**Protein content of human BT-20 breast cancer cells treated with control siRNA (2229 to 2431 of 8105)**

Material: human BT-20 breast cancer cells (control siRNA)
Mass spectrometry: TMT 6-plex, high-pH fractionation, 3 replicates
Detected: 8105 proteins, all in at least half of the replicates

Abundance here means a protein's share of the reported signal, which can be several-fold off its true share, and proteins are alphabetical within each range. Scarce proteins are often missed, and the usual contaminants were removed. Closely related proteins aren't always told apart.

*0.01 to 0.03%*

AACS
ABCC5
ABHD16A
ADH5
ADK
AKAP11
AKAP8L
ALDOC
ANO6
ANXA9
AP1M1
APPL1
ARF5
ARFGAP2
ARGLU1
ARPC5L
ASMTL
ATP5IF1
BAG3
BPNT2
BROX
CBX1
CBX8
CD151
CDC42BPG
CHML
CLMN
COPG2
COPS7A
COX5B
DAAM1
DHX8
DNAJC5
ECI2
EED
EIF3K
ELP1
EMC3
EMC7
ERLEC1
EXOC3
EXOC6B
FAH
FAM98A
FGD3
FNDC3A
FOXRED1
GAR1
GJA9-MYCBP
GLB1
GNG12
GOLGA1
GPATCH8
GPRIN1
H1-4
HACD2
HID1
HLA-C
HSPA4L
ICE1
INCENP
ISOC1
KANK2
KIF2C
KNOP1
LIMS1
LTN1
METTL3
MID1
MRPL3
MRPS23
MRPS6
MTIF2
NDUFAF2
NIF3L1
NIFK
NUP85
NXF1
OGFR
PARP9
PHLDB1
PLBD1
POLR1B
POLR1E
PPM1A
PRKAA1
PRRC1
PSMD10
PSME3IP1
PURA
RAB21
RABGEF1
RABL6
RAF1
REPS2
RMDN3
RPS23
RRP9
RTF2
SAMD9
SEC61A1
SMAP
SNAP23
SPTY2D1
SREK1
SRI
SUGP1
SUMO1
TACO1
TBK1
THUMPD1
TM9SF3
TOMM20
TOMM22
TRAPPC9
TRIP4
TRIP6
UBL4A
UPP1
VPS8
WIZ
YES1
ZFHX3
ZFYVE19
ZNF687

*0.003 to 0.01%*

ANAPC7
ARIH1
ATP6AP1
ATP6V1H
C6orf132
CCDC9B
CDC23
CDYL
CEBPB
COIL
CTBP2
CTTNBP2NL
CYP4F11
DDAH2
EMC8
EP400
ERGIC3
FAHD1
FEN1
GALE
GCLM
GLYR1
GNPAT
HEBP1
HIP1
HSD17B11
IGF1R
KIAA1033
LAMB3
LRP1
MAGT1
METAP2
MFN1
MMUT
MPHOSPH8
MRPL58
MRPS34
NAA25
NDUFA9
NDUFAF4
NDUFB6
NFXL1
NMT1
NUF2
ODR4
PCCA
PFAS
PFDN1
PHF6
PIEZO1
PIK3CB
PMM2
PNPLA6
POLG
PTPN12
RAB25
RDH14
RPL36
RPS21
SCYL1
SCYL2
SEC23B
SF3B4
SLC2A1
SLC4A1AP
TFB2M
THYN1
TIA1
TMED5
TPD52
TSG101
UBE2I
UBE2L3
UBQLN4
USP36
VAMP7
VAMP8
ZMAT2